## CCDC51, coiled-coil domain containing 51 in Equus caballus

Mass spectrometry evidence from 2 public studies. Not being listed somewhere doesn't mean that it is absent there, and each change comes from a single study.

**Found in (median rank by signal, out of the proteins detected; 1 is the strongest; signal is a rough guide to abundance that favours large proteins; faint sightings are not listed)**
- right ventricle [#1700 of 4600 (1 study)]
- left ventricle [#1800 of 4500 (1 study)]
- right atrium [#1900 of 4800 (1 study)]
- left atrium [#1700 of 3500 (2 studies, 1600 to 1900)]